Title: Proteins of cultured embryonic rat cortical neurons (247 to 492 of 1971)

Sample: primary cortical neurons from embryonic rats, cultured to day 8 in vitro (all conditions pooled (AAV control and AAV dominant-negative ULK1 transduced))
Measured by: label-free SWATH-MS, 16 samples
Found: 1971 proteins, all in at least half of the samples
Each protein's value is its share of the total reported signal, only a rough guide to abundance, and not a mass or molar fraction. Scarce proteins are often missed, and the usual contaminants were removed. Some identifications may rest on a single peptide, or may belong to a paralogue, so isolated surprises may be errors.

Syn1 (Synapsin-1): 0.089%
Rps25 (40S ribosomal protein S25): 0.089%
Ppp3cb (Serine/threonine-protein phosphatase 2B catalytic subunit beta isoform): 0.089%
LOC100912604 (Protein LOC100912604): 0.088%
Nsfl1c (NSFL1 cofactor p47): 0.088%
Psmb2 (Proteasome subunit beta type-2): 0.088%
Arpc2 (Actin related protein 2/3 complex, subunit 2 (Predicted), isoform CRA_a): 0.088%
Myl6 (Myl6 protein): 0.088%
Dstn (Destrin): 0.087%
Slc1a3 (Amino acid transporter): 0.087%
Cand1 (Cullin-associated NEDD8-dissociated protein 1): 0.087%
Nudc (Nuclear migration protein nudC): 0.087%
Dnpep (Aspartyl aminopeptidase): 0.086%
Rac1 (Ras-related C3 botulinum toxin substrate 1): 0.086%
Atp5h (ATP synthase subunit d, mitochondrial): 0.086%
Prdx6 (Peroxiredoxin-6): 0.085%
Ap2b1 (AP complex subunit beta): 0.085%
Immt (MICOS complex subunit MIC60): 0.085%
LOC684828 (Protein LOC684828): 0.085%
Glrx3 (Glutaredoxin-3): 0.084%
Gng2 (Guanine nucleotide-binding protein subunit gamma): 0.084%
Slc3a2 (4F2 cell-surface antigen heavy chain): 0.084%
Dlat (Dihydrolipoyllysine-residue acetyltransferase component of pyruvate dehydrogenase complex, mitochondrial): 0.084%
Gnaq (Guanine nucleotide binding protein, alpha q polypeptide, isoform CRA_a): 0.083%
Stx1b (Syntaxin-1B): 0.083%
Sdha (Succinate dehydrogenase [ubiquinone] flavoprotein subunit, mitochondrial): 0.083%
Rab14 (RAB14, member RAS oncogene family): 0.083%
Ganab (Alpha glucosidase 2 alpha neutral subunit (Predicted)): 0.083%
Tufm (Elongation factor Tu, mitochondrial): 0.082%
Dync1i1 (Cytoplasmic dynein 1 intermediate chain 1): 0.082%
Ncdn (Neurochondrin): 0.082%
Psmc2 (26S protease regulatory subunit 7): 0.082%
Sars (Serine--tRNA ligase, cytoplasmic): 0.082%
LOC100362298 (Protein LOC100362298): 0.081%
Map6 (Microtubule-associated protein 6): 0.081%
Qdpr (Dihydropteridine reductase): 0.081%
Atp2a2 (Calcium-transporting ATPase): 0.081%
Rhob (Rho-related GTP-binding protein RhoB): 0.081%
Npm1 (Nucleophosmin): 0.08%
Pdxp (Pyridoxal phosphate phosphatase): 0.08%
Sumo2 (Small ubiquitin-related modifier): 0.08%
Psmd11 (26S proteasome non-ATPase regulatory subunit 11): 0.08%
Cttn (Cortactin, isoform CRA_c): 0.08%
Klc1 (Kinesin light chain 1): 0.079%
Akr1b1 (Aldo-keto reductase family 1 member B1): 0.079%
Psmc6 (Protein Psmc6): 0.079%
Atxn10 (Ataxin-10): 0.079%
Bdh1 (3-hydroxybutyrate dehydrogenase, type 1, isoform CRA_a): 0.079%
Mtpn (Myotrophin): 0.079%
Pdha1l1 (Pyruvate dehydrogenase E1 component subunit alpha): 0.078%
Ddx5 (DEAD (Asp-Glu-Ala-Asp) box polypeptide 5): 0.078%
Sgta (Small glutamine-rich tetratricopeptide repeat-containing protein alpha): 0.078%
Psma3 (Proteasome subunit alpha type-3): 0.078%
Pgap1 (GPI inositol-deacylase): 0.078%
Oat (Ornithine aminotransferase, mitochondrial): 0.078%
Kif2a (Kinesin-like protein KIF2A): 0.077%
Irgq (Protein Irgq): 0.077%
Esd (S-formylglutathione hydrolase): 0.077%
Prmt1 (Protein arginine N-methyltransferase 1): 0.077%
Atp1a1 (Sodium/potassium-transporting ATPase subunit alpha-1): 0.077%
Hmgb3 (Hmgb3 protein): 0.076%
Tubb4a (Protein Tubb4a): 0.076%
Arpc5 (Actin-related protein 2/3 complex subunit 5): 0.076%
Pgam1 (Phosphoglycerate mutase 1): 0.076%
Srsf2 (Serine/arginine-rich splicing factor 2): 0.076%
Wars (Tryptophan--tRNA ligase, cytoplasmic): 0.076%
Cat (Catalase): 0.075%
Vdac3 (Non-selective voltage-gated ion channel VDAC3): 0.075%
Dars (Aspartate--tRNA ligase, cytoplasmic): 0.075%
Tubb4b (Tubulin beta-4B chain): 0.075%
P4hb (Protein disulfide-isomerase): 0.075%
Psma2 (Proteasome subunit alpha type-2): 0.074%
Psma5 (Proteasome subunit alpha type): 0.074%
Stx7 (Syntaxin-7): 0.074%
Pgm1 (Phosphoglucomutase 1): 0.074%
Myo5a (Unconventional myosin-Va): 0.074%
Sncb (Beta-synuclein): 0.074%
Hnrnpa3 (Heterogeneous nuclear ribonucleoprotein A3): 0.074%
Snd1 (Staphylococcal nuclease domain-containing protein 1): 0.074%
St13 (Hsc70-interacting protein): 0.073%
Actr1a (Alpha-centractin): 0.072%
Ptbp2 (Polypyrimidine tract-binding protein 2): 0.072%
Basp1 (Brain acid soluble protein 1): 0.072%
Epb41l1 (Band 4.1-like protein 1): 0.072%
Arcn1 (Coatomer subunit delta): 0.072%
Psmd13 (26S proteasome non-ATPase regulatory subunit 13): 0.071%
Psma6 (Proteasome subunit alpha type-6): 0.071%
Ube2k (Huntingtin interacting protein 2 (Predicted), isoform CRA_a): 0.071%
Ppp1r7 (Protein phosphatase 1 regulatory subunit 7): 0.071%
Get3 (ATPase Get3): 0.07%
Ndufa4 (Ndufa4 protein): 0.07%
Prkacb (cAMP-dependent protein kinase catalytic subunit beta): 0.07%
Eif4h (Eukaryotic translation initiation factor 4H): 0.07%
Coro1a (Coronin-1A): 0.07%
Actr2 (Actin-related protein 2): 0.07%
Tpp2 (Tripeptidyl-peptidase 2): 0.07%
Ddost (Dolichyl-diphosphooligosaccharide--protein glycosyltransferase 48 kDa subunit): 0.069%
Ppp2r2a (Serine/threonine-protein phosphatase 2A 55 kDa regulatory subunit B alpha isoform): 0.069%
Arpc4 (Actin-related protein 2/3 complex subunit 4): 0.069%
Nap1l4 (Nucleosome assembly protein 1-like 4): 0.069%
Atp6v0a1 (V-type proton ATPase subunit a): 0.069%
Psmd2 (26S proteasome non-ATPase regulatory subunit 2): 0.069%
Psmc3 (26S protease regulatory subunit 6A): 0.068%
Ndufv1 (NADH dehydrogenase (Ubiquinone) flavoprotein 1): 0.068%
Slc6a11 (Sodium- and chloride-dependent GABA transporter 3): 0.068%
Cyc1 (Cytochrome c-1 (Predicted), isoform CRA_c): 0.068%
Pabpc1 (Polyadenylate-binding protein 1): 0.067%
Hnrnph1 (Heterogeneous nuclear ribonucleoprotein H): 0.067%
Hsdl1 (Inactive hydroxysteroid dehydrogenase-like protein 1): 0.066%
Trim28 (Transcription intermediary factor 1-beta): 0.066%
Uqcrfs1 (Cytochrome b-c1 complex subunit Rieske, mitochondrial): 0.066%
RGD1564698 (Protein RGD1564698): 0.065%
Snx3 (Sorting nexin-3): 0.065%
Caprin1 (Caprin-1): 0.065%
Atic (Bifunctional purine biosynthesis protein ATIC): 0.064%
Mgea5 (Protein O-GlcNAcase): 0.064%
Atp6v1e1 (ATPase, H+ transporting, V1 subunit E isoform 1, isoform CRA_a): 0.064%
Slc25a22 (Mitochondrial glutamate carrier 1): 0.064%
Kars1 (Lysine--tRNA ligase): 0.064%
Psmd3 (Proteasome (Prosome, macropain) 26S subunit, non-ATPase, 3): 0.064%
Psat1 (Phosphoserine aminotransferase): 0.064%
Acp1 (Low molecular weight phosphotyrosine protein phosphatase): 0.063%
Sh3bgrl (SH3 domain-binding glutamic acid-rich-like protein): 0.063%
Cltb (Clathrin light chain B): 0.063%
Hars (Dead end homolog 1 (Zebrafish)): 0.063%
Rab5c (Protein Rab5c): 0.063%
Sfxn3 (Sideroflexin-3): 0.062%
Eef1d (Elongation factor 1-delta): 0.062%
Ergic1 (Protein Ergic1): 0.062%
Pnp (Purine nucleoside phosphorylase): 0.061%
Camkv (CaM kinase-like vesicle-associated protein): 0.061%
Fkbp4 (Peptidyl-prolyl cis-trans isomerase FKBP4): 0.061%
Ruvbl1 (RuvB-like 1): 0.061%
Sept5 (Platelet glycoprotein Ib beta chain): 0.061%
Ndufa9 (NADH dehydrogenase [ubiquinone] 1 alpha subcomplex subunit 9, mitochondrial): 0.061%
Dctn1 (Dynactin 1, isoform CRA_a): 0.06%
P56571 (ES1 protein homolog, mitochondrial): 0.06%
Dld (Dihydrolipoyl dehydrogenase, mitochondrial): 0.06%
Tpt1 (Translationally-controlled tumor protein): 0.06%
Gnb1 (Guanine nucleotide-binding protein G(I)/G(S)/G(T) subunit beta-1): 0.06%
Pdhb (Pyruvate dehydrogenase E1 component subunit beta, mitochondrial): 0.06%
Ddx3x (Protein Ddx3x): 0.06%
Ddx17 (Protein Ddx17): 0.059%
Ndufb10 (Protein Ndufb10): 0.059%
Septin11 (Septin-11): 0.059%
Ap2a1 (Adaptor protein complex AP-2, alpha 1 subunit (Predicted)): 0.059%
Eif3b (Eukaryotic translation initiation factor 3 subunit B): 0.059%
Prkcsh (Protein Prkcsh): 0.059%
Elob (Elongin-B): 0.058%
Ube2m (Protein Ube2m): 0.058%
Snrpd3 (Protein Snrpd3): 0.058%
Alg2 (Asparagine-linked glycosylation 2 homolog (Yeast, alpha-1,3-mannosyltransferase), isoform CRA_a): 0.058%
RGD1561636 (Protein RGD1561636): 0.058%
Aldh9a1 (4-trimethylaminobutyraldehyde dehydrogenase): 0.058%
Abce1 (ATP-binding cassette, sub-family E (OABP), member 1): 0.058%
Eif3c (Eukaryotic translation initiation factor 3 subunit C): 0.057%
Ppa1 (Protein Ppa1): 0.057%
Nova2 (Protein Nova2): 0.057%
LOC679794 (Protein LOC679794): 0.057%
Jpt1 (HN1): 0.057%
Adh5 (Alcohol dehydrogenase class-3): 0.057%
Ap1b1 (AP complex subunit beta): 0.056%
Eprs (Protein Eprs): 0.056%
Pip4k2b (Phosphatidylinositol 5-phosphate 4-kinase type-2 beta): 0.056%
Ezr (Ezrin): 0.056%
Rab2a (Ras-related protein Rab-2A): 0.056%
Ikbkap (Elongator complex protein 1): 0.056%
Serbp1 (SERPINE1 mRNA-binding protein 1): 0.055%
Vamp2 (Vesicle-associated membrane protein 2): 0.055%
Ranbp1 (Protein Ranbp1): 0.055%
Thop1 (Thimet oligopeptidase): 0.055%
Nptn (Neuroplastin): 0.055%
Ahsa1 (LOC681996 protein): 0.055%
Lmnb1 (Lamin-B1): 0.055%
Hnrnpu (Heterogeneous nuclear ribonucleoprotein U): 0.055%
Nsdhl (Sterol-4-alpha-carboxylate 3-dehydrogenase, decarboxylating): 0.055%
Fkbp3 (Peptidyl-prolyl cis-trans isomerase): 0.054%
Itpa (Inosine triphosphate pyrophosphatase): 0.054%
Cyfip1 (Cytoplasmic FMR1 interacting protein 1 (Predicted)): 0.054%
Ctnna2 (Protein Ctnna2): 0.054%
Synj1 (Synaptojanin 1, isoform CRA_c): 0.054%
Cdc42 (Cell division control protein 42 homolog): 0.054%
Ndufa13 (Protein Ndufa13): 0.054%
Psap (Prosaposin): 0.054%
Idi1 (Isopentenyl-diphosphate Delta-isomerase 1): 0.054%
Atp5pf (ATP synthase peripheral stalk subunit F6, mitochondrial): 0.053%
Pea15 (Astrocytic phosphoprotein PEA-15): 0.053%
Aldh2 (Aldehyde dehydrogenase, mitochondrial): 0.053%
Nucb1 (Nucleobindin-1): 0.053%
Cmas (Cytidine monophosphate N-acetylneuraminic acid synthetase): 0.053%
Oxct1 (Succinyl-CoA:3-ketoacid coenzyme A transferase 1, mitochondrial): 0.052%
Celf2 (CUGBP Elav-like family member 2): 0.052%
Ahcy (Adenosylhomocysteinase): 0.052%
Ndufa8 (NADH dehydrogenase (Ubiquinone) 1 alpha subcomplex, 8): 0.052%
Neo1 (Neogenin): 0.051%
Pygb (Alpha-1,4 glucan phosphorylase): 0.051%
Lrpprc (Leucine-rich PPR motif-containing protein, mitochondrial): 0.051%
Psmb7 (Proteasome subunit beta type-7): 0.051%
Arpc3 (Actin-related protein 2/3 complex subunit 3): 0.051%
Ctbp1 (C-terminal-binding protein 1): 0.051%
Eif4b (Eukaryotic translation initiation factor 4B): 0.05%
Bsg (Basigin): 0.05%
Psma7 (Proteasome subunit alpha type): 0.05%
Cyfip2 (Protein Cyfip2): 0.05%
Pfdn2 (Prefoldin subunit 2): 0.05%
Clip2 (CAP-Gly domain-containing linker protein 2): 0.05%
Slc1a4 (Amino acid transporter): 0.049%
Rpl9 (Large ribosomal subunit protein uL6): 0.049%
Eif2s3 (Eukaryotic translation initiation factor 2 subunit 3, X-linked): 0.049%
Cnrip1 (CB1 cannabinoid receptor-interacting protein 1): 0.049%
Ctsd (Cathepsin D): 0.048%
Ndufv2 (NADH dehydrogenase [ubiquinone] flavoprotein 2, mitochondrial): 0.048%
Slc25a1 (Tricarboxylate transport protein, mitochondrial): 0.048%
G3bp2 (GTPase activating protein (SH3 domain) binding protein 2): 0.048%
Vat1 (Synaptic vesicle membrane protein VAT-1 homolog): 0.048%
Wasf1 (Actin-binding protein WASF1): 0.048%
Nucks1 (Nuclear ubiquitous casein and cyclin-dependent kinase substrate 1): 0.047%
Got1 (Aspartate aminotransferase, cytoplasmic): 0.047%
Prep (Prolyl endopeptidase): 0.047%
L1cam (Neural cell adhesion molecule L1): 0.047%
Hspa12a (Heat shock 70kDa protein 12A (Predicted), isoform CRA_a): 0.047%
Usp14 (Protein Usp14): 0.047%
Tmx1 (Protein Tmx1): 0.047%
Zc2hc1a (Family with sequence similarity 164, member A): 0.047%
Tbca (RCG44419, isoform CRA_a): 0.046%
Ctnnd2 (Catenin delta-2): 0.046%
Amph (Amphiphysin): 0.046%
Ssr1 (Signal sequence receptor, alpha): 0.046%
Rps9 (Small ribosomal subunit protein uS4): 0.046%
Rpl11 (60S ribosomal protein L11): 0.046%
Dpysl4 (Dihydropyrimidinase-related protein 4): 0.046%
Pfkl (ATP-dependent 6-phosphofructokinase, liver type): 0.046%
Fus (Fusion, derived from t(1216) malignant liposarcoma (Human)): 0.046%
Lrp1 (Prolow-density lipoprotein receptor-related protein 1): 0.046%
Uso1 (General vesicular transport factor p115): 0.046%
Fubp1 (Far upstream element-binding protein 1): 0.046%
Atp6v1f (V-type proton ATPase subunit F): 0.046%
Psmc1 (26S proteasome regulatory subunit 4): 0.046%
Tfrc (Transferrin receptor protein 1): 0.046%
Ruvbl2 (RuvB-like helicase): 0.045%
Nap1l1 (Nucleosome assembly protein 1-like 1): 0.045%
Ndrg1 (Protein NDRG1): 0.045%
Vps29 (Vacuolar protein sorting-associated protein 29): 0.045%
Gnai2 (Guanine nucleotide binding protein alpha inhibiting 2): 0.045%
Lancl2 (LanC lantibiotic synthetase component C-like 2 (Bacterial)): 0.044%
Ndufab1 (Acyl carrier protein): 0.044%